Homo sapiens Bifunctional 3'-5' exonuclease/ATP-dependent helicase WRN (WRN)

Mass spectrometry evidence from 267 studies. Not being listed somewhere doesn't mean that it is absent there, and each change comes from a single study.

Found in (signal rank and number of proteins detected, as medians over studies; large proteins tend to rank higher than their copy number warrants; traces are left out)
- RCC4 cells: no. 560 of 6300 (1 study)
- trophectoderm-like cells: no. 720 of 8600 (1 study)
- RC-K8 cells: no. 770 of 7800 (1 study)
- MEL202 R625G-DEG cells: no. 1200 of 7900 (1 study)
- KBM-7 cells: no. 1500 of 7500 (1 study)
- OCI-AML3 cells: no. 1500 of 6000 (1 study)
- NALM-6 cells: no. 1900 of 8100 (1 study)
- HCT-15 cells: no. 1600 of 5400 (1 study)
- A-498 cells: no. 1900 of 7400 (1 study)
- SKOV3-IP1 cells: no. 1800 of 6300 (1 study)
- RS4;11 cells: no. 1800 of 5800 (1 study)
- SET-2 cells: no. 1900 of 5900 (1 study)
- PL-21 cells: no. 1900 of 5700 (1 study)
- Kasumi-1 cells: no. 2000 of 5900 (1 study)
- T-ALL cells: no. 2300 of 7500 (1 study)
- D283 Med cells: no. 2600 of 9600 (1 study)
- HEL92.1.7 cells: no. 2100 of 5800 (1 study)
- EOL-1 cells: no. 2100 of 5900 (1 study)
- PLB-985 cells: no. 2200 of 5900 (1 study)
- KG-1a cells: no. 2300 of 6000 (1 study)
- CD34+ hematopoietic stem/progenitor cells: no. 2600 of 7000 (1 study)
- NB4 cells: no. 2400 of 6000 (1 study)
- ME-1 cells: no. 2400 of 5800 (1 study)
- K562 cells: no. 2500 of 6200 (17 studies, middle half 2000 to 3400)
- MM6 cells: no. 2500 of 5900 (1 study)
- SIG-M5 cells: no. 2400 of 5800 (1 study)
- THP-1 cells (Homo sapiens with Semliki Forest virus): no. 2300 of 4900 (1 study)
- NCI-H929 cells: no. 3000 of 8500 (1 study)
- OCI-AML5 cells: no. 2500 of 5900 (1 study)
- A549-ACE2 cells (Homo sapiens with Severe acute respiratory syndrome coronavirus 2): no. 2500 of 5700 (3 studies, 2500 to 4200)
- MV4-11 cells: no. 2600 of 6000 (3 studies, 1700 to 5900)
- Huh7 cells (Homo sapiens with MERS coronavirus): no. 2800 of 6900 (1 study)
- Flp-In T-REx 293 cells: no. 3100 of 8300 (1 study)
- ML-2 cells: no. 2600 of 5800 (1 study)
- U-937 cells: no. 2600 of 5800 (3 studies, 2100 to 4000)
- HL-60 cells: no. 2600 of 5500 (2 studies, 1900 to 3300)
- embryonic stem cells: no. 3300 of 9000 (3 studies, 2800 to 3700)
- MIA PaCa-2 cells: no. 2900 of 6500 (4 studies, 2300 to 3500)
- glioblastoma cells: no. 2600 of 5400 (2 studies, 1700 to 3600)
- RKO cells: no. 3000 of 7000 (3 studies, 2800 to 4800)
- BT-549 cells: no. 3100 of 7500 (1 study)
- cancer cell lines: no. 3100 of 7300 (1 study)
- SK-N-BE(2) cells: no. 2700 of 5600 (1 study)
- OCI-AML2 cells: no. 2900 of 6100 (1 study)
- UT-7 cells: no. 2900 of 5900 (1 study)
- JJN-3 cells: no. 3500 of 8400 (1 study)
- MM.1S cells: no. 2900 of 5900 (3 studies, 2100 to 3100)
- A549 cells (Homo sapiens with Human adenovirus C serotype 5): no. 2900 of 5600 (1 study)
- neuroblastoma cells: no. 2400 of 3800 (1 study)
- MOLT-4 cells: no. 2900 of 5600 (2 studies, 2400 to 3400)
- SK-N-BE(2) cells (Homo sapiens with Human alphaherpesvirus 3): no. 3000 of 5600 (1 study)
- TEX cells: no. 3300 of 6800 (1 study)
- KM12C cells: no. 3400 of 6800 (1 study)
- 1321N1 cells: no. 4300 of 11000 (1 study)
- THP-1 cells: no. 3200 of 5900 (5 studies, 2500 to 4300)
- fibroblasts (Homo sapiens with Murine respirovirus): no. 3500 of 7300 (1 study)
- KG-1 cells: no. 3200 of 6000 (1 study)
- HFFF-TERT fibroblasts (Homo sapiens with Human betaherpesvirus 5): no. 3300 of 6200 (1 study)
- LS180 cells: no. 4400 of 11000 (1 study)
- VCaP cells: no. 3600 of 7100 (1 study)
- MOLM-13 cells: no. 3700 of 7600 (2 studies, 2400 to 5000)
- HUVEC-CS cells: no. 3300 of 5900 (1 study)
- cervical squamous cell carcinoma cells: no. 3400 of 6300 (1 study)
- A549 cells (Homo sapiens with Simian adenovirus Y25 with Severe acute respiratory syndrome coronavirus 2): no. 3500 of 6400 (1 study)
- induced pluripotent stem cells: no. 3800 of 7700 (10 studies, middle half 3100 to 4800)
- SD-1 cells: no. 3300 of 5700 (1 study)
- Ewing sarcoma xenograft tumors (Homo sapiens with Mus musculus): no. 3300 of 5600 (1 study)
- A549 cells (Homo sapiens with Influenza A virus): no. 4000 of 8600 (3 studies, 1100 to 4600)
- SUM159PT cells: no. 3600 of 6800 (2 studies, 3500 to 3800)
- Huh7 cells: no. 3800 of 7600 (5 studies, 2900 to 4700)
- gastric cancer cell lines: no. 3800 of 7500 (1 study)
- SW620 cells: no. 3600 of 6800 (1 study)
- urothelial cells (Homo sapiens with BK polyomavirus): no. 3800 of 7500 (1 study)
- embryoid bodies: no. 3700 of 7200 (1 study)
- SW480 cells: no. 3700 of 6900 (3 studies, 2600 to 6300)
- urothelial cells: no. 3800 of 7500 (1 study)
- vertebra bone marrow: no. 3300 of 5400 (1 study)
- HT-29 cells: no. 3800 of 7100 (2 studies, 3600 to 4100)
- AML cells: no. 3600 of 6200 (2 studies, 2900 to 4300)
- A549 cells: no. 4000 of 7600 (8 studies, middle half 3400 to 4800)
- LNCaP cells: no. 4300 of 8800 (1 study)
- A549-ACE2 cells: no. 3500 of 5700 (2 studies, 2800 to 4100)
- Flp-In 293 cells: no. 4100 of 7700 (1 study)
- KM12SM cells: no. 3800 of 6700 (1 study)
- cultured breast cell line: no. 3900 of 6900 (1 study)
- A673 cells: no. 3700 of 6300 (1 study)
- SNU-C5 cells (Homo sapiens with Escherichia coli): no. 4500 of 9100 (1 study)
- HCT116 cells: no. 3900 of 6700 (13 studies, middle half 2800 to 4100)
- Mono-Mac-6 cells: no. 3600 of 6000 (1 study)
- PANC-1 cells: no. 4200 of 7800 (1 study)
- lymphoma cell lines: no. 4500 of 9100 (1 study)
- SNU-C5 cells: no. 4200 of 8000 (1 study)
- MCF7 cells: no. 4100 of 7600 (2 studies, 3200 to 5000)
- blastocyst: no. 3600 of 5800 (1 study)
- U2OS cells: no. 4200 of 7700 (6 studies, 2800 to 6700)
- SEM cells: no. 4300 of 8100 (1 study)
- Jurkat cells: no. 4100 of 7500 (9 studies, middle half 3700 to 4300)
- iPSC-derived cardiomyocytes: no. 4500 of 8600 (2 studies, 3300 to 5600)
- HFFF-TERT fibroblasts (Homo sapiens with human cytomegalovirus): no. 3700 of 5800 (1 study)
- MDA-MB-468 cells: no. 5000 of 11000 (1 study)
- renal proximal tubular epithelial cells (Homo sapiens with BK polyomavirus): no. 4200 of 7500 (1 study)
- OCI-Ly1 cells: no. 4300 of 7900 (1 study)
- renal proximal tubular epithelial cells: no. 4200 of 7500 (1 study)
- SH-SY5Y cells: no. 4700 of 9000 (6 studies, 550 to 6000)
- SK-MEL-28 cells: no. 5100 of 11000 (1 study)
- HEK293 Flp-In cells: no. 4500 of 8400 (1 study)
- MEG-01 cells: no. 4200 of 7300 (2 studies, 3500 to 4900)
- bone marrow plasma cells: no. 3800 of 5900 (1 study)
- Ewing sarcoma cells: no. 4300 of 7300 (1 study)
- soleus muscle: no. 3800 of 5800 (1 study)
- SW1463 cells: no. 4700 of 8600 (1 study)
- OV81.2 cells: no. 4300 of 7200 (1 study)
- cultured cancer cells: no. 4600 of 8300 (1 study)
- fibroblasts (Homo sapiens with Human betaherpesvirus 5): no. 4200 of 6900 (1 study)
- HEK293 cells: no. 4500 of 7700 (16 studies, middle half 3600 to 5000)
- COR-L24 cells: no. 4700 of 8500 (1 study)
- pelvis bone marrow: no. 3800 of 5500 (1 study)
- SKM-1 cells: no. 4000 of 6000 (1 study)
- KYSE-270 cells: no. 4700 of 8300 (1 study)
- HEK293T cells: no. 4500 of 7500 (12 studies, middle half 3800 to 5100)
- TIG-3 cells: no. 4200 of 6700 (1 study)
- T-REx-293 cells: no. 4400 of 7100 (2 studies, 3400 to 5300)
- CD4+ T cells: no. 4600 of 7700 (1 study)
- dermal microvascular endothelial cells: no. 4200 of 6500 (1 study)
- HMC3 cells: no. 4700 of 8100 (2 studies, 4200 to 5200)
- WM239A cells: no. 4400 of 7200 (1 study)
- OVCAR-8 cells: no. 4300 of 6600 (1 study)
- fibroblasts: no. 4600 of 7300 (3 studies, 3600 to 5300)
- 293T cells (Homo sapiens with Severe acute respiratory syndrome coronavirus 2): no. 4700 of 7600 (1 study)
- HepG2 cells: no. 4900 of 8200 (6 studies, 2900 to 6000)
- Huh7 cells (Homo sapiens with Severe acute respiratory syndrome coronavirus 2): no. 4700 of 7600 (1 study)
- 293T cells: no. 4700 of 7600 (1 study)
- ovarian tumor: no. 4700 of 7300 (1 study)
- placenta barrier model: no. 4600 of 7000 (1 study)
- HAP1 cells: no. 4800 of 7600 (5 studies, 3100 to 6500)
- BE(2)-C cells: no. 4800 of 7400 (1 study)
- GSC456 glioblastoma stem cells: no. 4700 of 7000 (1 study)
- A375 cells: no. 5200 of 8500 (2 studies, 5000 to 5400)
- MD55A3 cells: no. 4900 of 7700 (1 study)
- Ramos cells: no. 4600 of 6800 (1 study)
- Merkel cell carcinoma xenograft tumor (Homo sapiens with Mus musculus): no. 5800 of 11000 (1 study)
- LM2 cells: no. 4800 of 7100 (1 study)
- fibroblasts (Homo sapiens with human cytomegalovirus): no. 4600 of 6600 (1 study)
- NCI-H660 cells: no. 5500 of 9500 (1 study)
- foreskin fibroblasts: no. 4800 of 7200 (1 study)
- KM12 cells: no. 4700 of 6700 (1 study)
- HUVEC: no. 5100 of 7900 (2 studies, 3900 to 6300)
- iPSC-derived neuronal cells: no. 5000 of 7600 (1 study)
- A2780 cells: no. 4900 of 7300 (1 study)
- mesenchymal stem cells: no. 5000 of 7500 (1 study)
- LP-1 cells: no. 5200 of 8100 (1 study)
- OPM-2 cells: no. 5200 of 8100 (1 study)
- MDA-MB-231 cells: no. 5400 of 8500 (2 studies, 5200 to 5600)
- HT-1080 cells: no. 5400 of 8500 (2 studies, 5300 to 5600)
- kidney tubular epithelial cells: no. 5700 of 9200 (1 study)
- OVCAR-3 cells: no. 5500 of 8700 (2 studies, 5000 to 6000)
- SK-MEL-147 cells: no. 5300 of 8000 (1 study)
- prostate cancer cells: no. 5900 of 9600 (1 study)
- Mast97 cells: no. 5700 of 8700 (1 study)
- SU.86.86 cells: no. 5400 of 7900 (1 study)
- PC-3 cells: no. 5800 of 9000 (1 study)
- KCNR cells: no. 5700 of 8700 (1 study)
- MAST109 cells: no. 5700 of 8700 (1 study)

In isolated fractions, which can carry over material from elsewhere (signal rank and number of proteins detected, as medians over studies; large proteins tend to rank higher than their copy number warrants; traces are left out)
- H1299 cells, nuclear inclusions: no. 440 of 3300 (1 study)
- Huh7 cells, nucleus: no. 490 of 4200 (1 study)
- SU-DHL-5 cells, chromatin: no. 640 of 3400 (1 study)

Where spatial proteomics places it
- nucleus: U2OS cells, NCI-H2009 cells, Flp-In 293 cells, HEK293 cells, SGBS preadipocytes
- high-density nucleosol, including ribosome: HCC827 cells, MCF7 cells, NCI-H322 cells, U251 cells

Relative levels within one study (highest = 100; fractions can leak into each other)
- biliary tract cancer cell lines 100, esophagus cancer cell lines 80, ovary cancer cell lines 73, liver cancer cell lines 71, down to breast cancer cell lines 42
- BT-549 cells 100, HCC1187 cells 90, HCC1569 cells 77, LCC2 cells 67, down to HCC70 cells 33
- CAL-51 cells 100, SUM149PT cells 59, MDA-MB-157 cells 56, HCC38 cells 54, down to BT-20 cells 44
- HCC2157 cells 100, BT-549 cells 89, HCC1599 cells 60, SUM185PE cells 55, down to HCC1937 cells 41
- induced pluripotent stem cells 100, embryoid bodies 76, foreskin fibroblasts 47
- induced pluripotent stem cells 100, RKO cells 75, HT-29 cells 43
- embryoid bodies 100, embryonic stem cells 90, foreskin fibroblasts 57
- OCI-AML3 cells 100, RS4;11 cells 74, HL-60 cells 72, SET-2 cells 67, down to SKM-1 cells 16
- HCT116 cells 100, HEK293T cells 69, RPE1 cells 47, U2OS cells 44
- fractions of neural stem cells: nucleus 100, cytosol 56, whole 39
- MOLM-16 cells 100, K562 cells 63, NOMO-1 cells 32

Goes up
- 22Rv1 prostate cancer cells vs benign RWPE-1 cells, both in MEM, in human 22Rv1 prostate cancer cells vs human RWPE-1 benign prostate epithelial cells: 1.8× (n=3)
- EBV infection (2 days) vs uninfected, in primary B cells isolated from human peripheral blood and cultured: 1.7× (n=3)
- EBV infection (4 days) vs uninfected, in primary B cells isolated from human peripheral blood and cultured: 1.8× (n=3)
- 14 days of differentiation (PBS) vs undifferentiated, in human neural stem cells differentiated in culture for 14 days vs human neural stem cells in culture: 3× (n=3)
- heat shock vs control, in crude chromatin fraction of human HEK293 cells: 3.9× (n=3)
- heat shock followed by recovery vs control, in crude chromatin fraction of human HEK293 cells: 3.5× (n=3)
- HA-tagged Orf9b expression vs mock, in TOM70 knockdown cells, in human HEK293 cells grown on galactose medium: 1.6× (n=4)
- iPSC 201B7 vs parental dermal fibroblasts, in human induced pluripotent stem cells 201B7 vs human dermal fibroblasts HDF1388 in culture: 3.8× (n=3)
- imatinib-resistant ImR vs parental K562, both drug-free, in human K562 chronic myeloid leukemia cells and their imatinib-resistant derivative ImR: 1.4× (n=4)
- tamoxifen-resistant (TAMR) cells with 4-hydroxytamoxifen vs parental cells in normal medium, in human MCF7 breast cancer cells: 1.7× (n=3)
- cisplatin-resistant vs cisplatin-sensitive, in human MDA-MB-231 triple-negative breast cancer cells: 5.8× (n=3)
- 2-bromopalmitate vs DMSO vehicle, in PMA-differentiated human THP-1 macrophages stimulated with LPS and IFNγ for 3 h: 2.1× (n=3)

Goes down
- 6 Gy irradiation (48 h) vs untreated, in PBRM1 knockout cells, in human 1BR3-hTERT immortalized fibroblasts: 1.9× (n=2)
- cisplatin vs dimethylformamide vehicle, in human A549 lung carcinoma cells: 2× (n=5)
- doxycycline-induced EWSR1-FLI1 knockdown vs untreated, in human A673 Ewing sarcoma cells with doxycycline-inducible EWSR1-FLI1 shRNA: 1.5× (n=3)
- TGS1 knockdown vs control shRNA, in human acute myeloid leukaemia cells: 1.6× (n=3)
- osteogenic induction for 14 days vs growth medium (day 0), control shRNA cells, in human ASC/TERT1 adipose-derived mesenchymal stem cells carrying a control shRNA vector: 1.6× (n=3)
- 24 h after induction vs uninduced, both DMSO vehicle, in chromatin fraction of human BLaER1 cells: 2.1× (n=3)
- 20 µM E2 vs untreated, in human BT474 breast cancer cells: 1.6× (n=4)
- day 120 vs day 0 of differentiation, in human cerebral organoids derived from stem cells: 1.4× (n=4)
- cortical organoids (IDMA medium) vs undifferentiated iPSCs, in 10-week cortical organoids differentiated from human induced pluripotent stem cells vs human induced pluripotent stem cells (UCLiOO017-A-1 line): quantified only in iPSC (n=3)
- Torin plus ATR inhibitor vs Torin alone, in cultured human cells (FamC set): 1.6× (n=4)
- Torin plus ATR inhibitor vs Torin alone, in cultured human cells (FamB set): 1.4× (n=4)
- embryoid bodies vs iPSCs, in embryoid bodies differentiated from human hi12 iPSCs vs human hi12 induced pluripotent stem cells: 1.3× (n=3)
- embryoid body differentiation vs undifferentiated stem cells, in embryoid bodies differentiated from human HS980 embryonic stem cells vs human HS980 embryonic stem cells: 1.3× (n=3)
- orthochromatic stage vs polychromatophilic stage, in FACS-sorted erythroid cells from in vitro differentiation of human CD34+ hematopoietic stem and progenitor cells: 1.6× (n=4)
- doxycycline-induced EWSR1-FLI1 knockdown vs untreated, in human EW-22 Ewing sarcoma cells with doxycycline-inducible EWSR1-FLI1 shRNA: 1.5× (n=3)
- chronic heat stress 39 °C for 1 day vs 37 °C, wild type, in human HEK293T cells: 1.6× (n=3)
- chronic heat stress 39 °C for 4 days vs 37 °C, wild type, in human HEK293T cells: 2.3× (n=3)
- chronic heat stress 39 °C for 1 day vs 37 °C, Hsp90α knockout, in human HEK293T cells: 2.6× (n=3)
- chronic heat stress 39 °C for 4 days vs 37 °C, Hsp90α knockout, in human HEK293T cells: 2.6× (n=3); this study has 2 more such comparisons
- narciclasine (24 h) vs DMSO, in human HMC3 microglial cells: 1.5× (n=3)
- replicative senescent vs proliferative, in NP-40-insoluble fraction of human IMR90 lung fibroblasts: 1.6× (n=4)
- Inflachromene (5 days) vs untreated, in proliferative early-passage human IMR90 lung fibroblasts: 1.7× (n=3)
- DMAG-17 (3 days) vs untreated, in proliferative early-passage human IMR90 lung fibroblasts: 4.5× (n=3)
- serum starvation (0.01% FBS, 1 day) vs complete medium, in proliferative early-passage human IMR90 lung fibroblasts: 1.6× (n=3)
- hydrogen peroxide (2 h, lysed 24 h later) vs untreated, in proliferative early-passage human IMR90 lung fibroblasts: 1.7× (n=3)
- replicative senescence vs proliferative cells, in human IMR90 lung fibroblasts: 1.6× (n=4)
- day 2 vs day 0 of neuronal differentiation, in H9 human embryonic stem cells differentiating into induced neurons by NGN2 induction: 1.4× (n=2)
- day 4 vs day 0 of neuronal differentiation, in H9 human embryonic stem cells differentiating into induced neurons by NGN2 induction: 1.5× (n=2)
- day 6 vs day 0 of neuronal differentiation, in H9 human embryonic stem cells differentiating into induced neurons by NGN2 induction: 1.7× (n=2)
- day 8 vs day 0 of neuronal differentiation, in H9 human embryonic stem cells differentiating into induced neurons by NGN2 induction: 3× (n=2); this study has 2 more such comparisons
- day 7 of neuronal induction vs undifferentiated iPSCs, in human iPSC-derived cells carrying doxycycline-inducible NGN2, cultured feeder-free: 6.1× (n=3)
- day 14 of neuronal induction vs undifferentiated iPSCs, in human iPSC-derived cells carrying doxycycline-inducible NGN2, cultured feeder-free: 4.3× (n=3)
- day 60 vs day 5 of maturation, wild type, in human iPSC-derived cardiomyocytes: 7.1× (n=3)
- day 60 vs day 5 of maturation, cTnC D65A mutant, in human iPSC-derived cardiomyocytes: 2.9× (n=3)
- iPSC-derived endothelial cells (day 21) vs undifferentiated iPSCs, in human iPSC-derived endothelial cells vs human induced pluripotent stem cells: 3.1× (n=3)
- day 17 of differentiation vs day 0, in human induced pluripotent stem cells differentiated into keratinocytes in culture: 3.8× (n=5)
- day 7 of neuronal differentiation vs undifferentiated iPSCs, in human KOLF2.1J iPSCs differentiated into neurons in culture: 9.1× (n=5)
- day 14 of neuronal differentiation vs undifferentiated iPSCs, in human KOLF2.1J iPSCs differentiated into neurons in culture: 12× (n=5)
- day 5 vs day 3 of doxycycline-induced NGN3 differentiation, in human NGN3-inducible iPSC-derived neurons (NGN3m line) differentiated in culture: quantified only in Day 3 (n=3)
- day 4 of differentiation vs day 0 iPSCs, in human Ff-I01 iPSCs differentiated into hepatocyte-like cells in 2D culture: 2.9× (n=2)
- day 7 of differentiation vs day 0 iPSCs, in human Ff-I01 iPSCs differentiated into hepatocyte-like cells in 2D culture: 2× (n=3)
- day 9 of differentiation vs day 0 iPSCs, in human Ff-I01 iPSCs differentiated into hepatocyte-like cells in 2D culture: 1.8× (n=3)
- day 11 of differentiation vs day 0 iPSCs, in human Ff-I01 iPSCs differentiated into hepatocyte-like cells in 2D culture: 2.2× (n=3); this study has 3 more such comparisons
- heat shock (0 h recovery) vs mock shock, in NP-40-soluble proteins of human K562 cells: 2.3× (n=3)
- heat shock (1 h recovery) vs mock shock, in NP-40-soluble proteins of human K562 cells: 2.2× (n=3)
- heat shock (2 h recovery) vs mock shock, in NP-40-soluble proteins of human K562 cells: 2.2× (n=3)
- heat shock (3 h recovery) vs mock shock, in NP-40-soluble proteins of human K562 cells: 1.8× (n=3)
- compound T (48 h) vs DMSO, in human LNCaP cells: 1.7× (n=3)
- day 15 of differentiation vs day 0, wild type, in human LUHMES cells differentiated towards neurons in culture: 4.2× (n=3)
- palbociclib (7 days) vs DMSO, in serum-containing medium, in human MDA-MB-231 breast cancer cells: 2.4× (n=2)
- palbociclib (7 days) vs DMSO, serum-free medium for the last 24 h, in human MDA-MB-231 breast cancer cells: 1.5× (n=3)
- E14 (1 µM, 18 h) vs DMSO, in human MM.1S multiple myeloma cells: 1.7× (n=4)
- day 59 duct-like organoids vs day 13 pancreatic progenitors, in pancreatic cells differentiated in vitro from human embryonic stem cell line HUES8: 1.4× (n=3)
- 5 uM brequinar (24 h) vs DMSO, in human PaTu-8902 pancreatic cancer cells: 1.4× (n=3)
- 500 nM brequinar (7 days) vs DMSO, in human PaTu-8902 pancreatic cancer cells: 1.6× (n=3)
- 5 uM brequinar (7 days) vs DMSO, in human PaTu-8902 pancreatic cancer cells: 1.7× (n=3)
- 5 uM brequinar (24 h) vs DMSO, in human PaTu-8988T pancreatic cancer cells: 1.6× (n=3)
- compound T (48 h) vs DMSO, in human PC3 cells: 1.6× (n=3)
- ZNF217 knockout vs wild type, in human RC-K8 lymphoma cell clones: 1.8× (n=4)
- doxycycline-induced EWSR1-FLI1 knockdown vs untreated, in human RD-ES Ewing sarcoma cells with doxycycline-inducible EWSR1-FLI1 shRNA: 1.6× (n=3)
- day 3 vs day 0 of neuronal induction, 2D culture, in human ReNcell neural stem cells differentiated into neurons: 2.2× (n=2)
- day 8 vs day 0 of neuronal induction, 2D culture, in human ReNcell neural stem cells differentiated into neurons: 2.5× (n=2)
- day 18 vs day 0 of neuronal induction, 2D culture, in human ReNcell neural stem cells differentiated into neurons: 2× (n=2)
- day 3 vs day 0 of neuronal induction, 3D culture, in human ReNcell neural stem cells differentiated into neurons: 1.7× (n=2)
- day 8 vs day 0 of neuronal induction, 3D culture, in human ReNcell neural stem cells differentiated into neurons: 1.4× (n=2)
- CTCF degradation by IAA (24 h) vs untreated, in human SEM B-cell acute lymphoblastic leukemia cells carrying an auxin-inducible degron on CTCF: 1.5× (n=3)
- CTCF degradation by IAA (48 h) vs untreated, in human SEM B-cell acute lymphoblastic leukemia cells carrying an auxin-inducible degron on CTCF: 1.8× (n=3)
- differentiated vs undifferentiated, wild type, in human SH-SY5Y neuroblastoma cells: quantified only in Undiff WT (n=3)
- hypoxia vs normoxia, both at pH 6.4, in human SW1222 colorectal cancer cells: 2× (n=3)
- acidic pH 6.4 vs pH 7.4, both in hypoxia, in human SW1222 colorectal cancer cells: 1.6× (n=3)
- Nutlin-3a (24 h) vs DMSO, in parental cells, in human U2OS osteosarcoma cells: 1.9× (n=10)
- Nutlin-3a (24 h) vs DMSO, in RFX7 knock-out cells, in human U2OS osteosarcoma cells: 1.6× (n=10)
- H2O2 (60 min) vs untreated, in chromatin fraction of human U2OS cells: 1.6× (n=4)

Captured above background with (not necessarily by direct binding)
- BirA-ADAR1 p110 vs BirA-GFP, both poly(I:C) treated, in BioID proximity-labeling pull-downs from human Flp-In T-REx 293 cells: quantified only in p110 poly(I:C) (n=3)
- IQGAP3 promoter region 1 DNA pull-down vs control pull-down, in biotinylated DNA pull-downs from nuclear extracts of human glioblastoma stem cells: 8.7× (n=2)
- IQGAP3 promoter region 2 DNA pull-down vs control pull-down, in biotinylated DNA pull-downs from nuclear extracts of human glioblastoma stem cells: 7.2× (n=2)
- Myc-DTX2 pull-down vs empty vector, in anti-Myc pull-downs from human HEK293 cells: quantified only in DTX2 (n=3)
- BioID2-RPA1 pull-down vs parental cells without bait, untreated, in streptavidin pull-downs of biotinylated proteins from human HEK293 Flp-In T-REx cells: quantified only in RPA1 untreated (n=3)
- CPOX-HA pull-down vs mock, in anti-HA pull-downs from human HEK293 cells: quantified only in CPOX-HA (n=4)
- PSMA4-BirA* pull-down vs BirA* alone, in streptavidin pull-downs from human HEK293T (Flp-In T-REx 293) cells with tetracycline-induced expression of the biotin ligase BirA*, grown with biotin: 3.3× (n=4)
- nucleosome pull-down vs empty beads, in streptavidin-bead pull-downs from human HEK293T cell lysate: quantified only in nucleosome (n=3)
- chromatosome (unmodified H1.2) pull-down vs empty beads, in streptavidin-bead pull-downs from human HEK293T cell lysate: quantified only in chromatosome unmodified (n=3)
- double-stranded DNA oligomer 033 pull-down vs beads only, in lysates of interferon-treated, differentiated HBV-replicating HepG2H1.3 cells, pulled down with streptavidin beads: 19× (n=4)
- anti-AAK1 IP from wild-type vs AAK1 knockout cells, in anti-AAK1 immunoprecipitates from human hTERT RPE1 cells: 18× (n=4)
- EV RNA-tagged pull-down vs control, 3 h co-incubation, in RNA-binding protein pull-downs from human Jurkat T cells co-incubated with EVs from RBE cells: quantified only in EV RNA 3 h (n=3)
- NEAT1 probe pull-down vs control LINC00698 probe pull-down, Nutlin-3a-treated cells, in RNA affinity purifications with NEAT1 5' probes from nuclei of human MCF7 cells vs RNA affinity purifications with control LINC00698 probes from nuclei of human MCF7 cells: 3.9× (n=3)
- TurboID-TRIM52 pull-down vs TurboID-EGFP pull-down, both with epoxomicin, in streptavidin pull-downs of biotinylated proteins from human RKO cells expressing TurboID-TRIM52 vs streptavidin pull-downs of biotinylated proteins from human RKO cells expressing TurboID-EGFP: 3.6× (n=3)

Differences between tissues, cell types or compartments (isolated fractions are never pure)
- nucleus vs cytosol, resting cells, in Homo sapiens CD4+ T cells: 2.8× higher (n=3)
- fibroblasts vs iPSCs, in Homo sapiens: 2.1× lower (n=3)
- foreskin fibroblasts vs H9 embryonic stem cells, in Homo sapiens: 1.6× lower (n=3)
- foreskin fibroblasts vs HS980 embryonic stem cells, in Homo sapiens: 1.5× lower (n=3)
- nuclear fraction vs cytoplasmic fraction, in Homo sapiens HEK293F cells: quantified only in nucleus input (n=4)
- HT-29 cells vs iPSCs, in Homo sapiens: 2.3× lower (n=3)
- nucleus vs whole cell input, in human neural stem cells: 2.4× higher (n=4)
- nucleus vs cytosol, in human neural stem cells: 1.7× higher (n=4)
- RKO cells vs iPSCs, in Homo sapiens: 1.3× lower (n=3)

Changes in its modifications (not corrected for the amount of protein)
- S1133 phosphorylation (Q14191): orthochromatic stage vs polychromatophilic stage, in FACS-sorted erythroid cells from in vitro differentiation of human CD34+ hematopoietic stem and progenitor cells: 4.7× lower (n=4)
- S1133 phosphorylation (Q14191): MRTX1257 (24 h) vs DMSO, in human NCI-H358 lung cancer cells: 1.5× lower (n=4)
- S1133 phosphorylation (Q14191): cisplatin for 24 h vs untreated, V5 control cells, in human OVCAR5 ovarian cancer cells: 2.3× lower (n=4)
- S1133 phosphorylation (Q14191): cisplatin for 24 h vs untreated, V5-CT45 cells, in human OVCAR5 ovarian cancer cells: 2.5× lower (n=4)
- S1133 phosphorylation (Q14191): DYRK1A(WT)-SFB overexpression vs parental, in human RPE-1 retinal pigment epithelial cells: 3.6× lower (n=4)
- S1133 phosphorylation (Q14191): kinase-dead DYRK1A(K188R)-SFB vs wild-type DYRK1A-SFB overexpression, in human RPE-1 retinal pigment epithelial cells: 4× higher (n=4)
- S1133 phosphorylation (Q14191): 8 days vs 0 min of differentiation, in human pluripotent stem cells differentiating into cerebral organoids: 1.5× lower (n=4)
- S1133 phosphorylation (Q14191): 10 µM ALGERNON (72 h) vs untreated, in human U251 glioblastoma cells: 1.8× higher (n=4)
- S1400 phosphorylation (Q14191): ZNF217 knockout vs wild type, in human RC-K8 lymphoma cell clones: 1.8× lower (n=4)
- S1400 phosphorylation (Q14191): DYRK1B-SFB overexpression (doxycycline, 36 h) vs DYRK1B control line, in human RPE1 epithelial cells: 2.7× lower (n=2)
- S478 phosphorylation (Q14191): cisplatin for 24 h vs untreated, V5 control cells, in human OVCAR5 ovarian cancer cells: 4.5× lower (n=4)